## SNRNP40 – Small nuclear ribonucleoprotein U5 subunit 40 in Sus scrofa

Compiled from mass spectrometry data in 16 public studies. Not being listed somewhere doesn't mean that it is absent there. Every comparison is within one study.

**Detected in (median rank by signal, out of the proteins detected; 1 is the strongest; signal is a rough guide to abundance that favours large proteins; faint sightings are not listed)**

- granulosa cells	rank 710 of 3700 (2 studies, 580 to 840)
- pancreatic ductal organoids	rank 1400 of 8300 (1 study)
- peripheral blood mononuclear cells	rank 840 of 2800 (1 study)
- airway leukocytes	rank 1000 of 2400 (1 study)
- liver	rank 1700 of 5600 (1 study)
- lung	rank 1600 of 4200 (2 studies, 1100 to 2000)
- lung	rank 1800 of 4600 (1 study)
- distal colon	rank 1500 of 3200 (1 study)
- right ventricle	rank 2200 of 5000 (1 study)
- ileum	rank 1800 of 3300 (1 study)
- left atrium	rank 2300 of 5200 (1 study)
- lung lower lobe	rank 1900 of 3200 (1 study)
- jejunum	rank 2000 of 3500 (1 study)
- lung upper lobe	rank 1900 of 2900 (1 study)
- right atrium	rank 2500 of 5200 (1 study)
- left ventricle	rank 2500 of 5000 (1 study)
- endometrium	rank 2500 of 5100 (1 study)
- anterior pituitary cells	rank 3000 of 6400 (1 study)
- pancreas	rank 3000 of 6500 (2 studies, 2000 to 4100)
- proximal colon	rank 2400 of 3500 (1 study)
- cecum	rank 2500 of 3500 (1 study)
- longissimus dorsi muscle	rank 3500 of 5100 (1 study)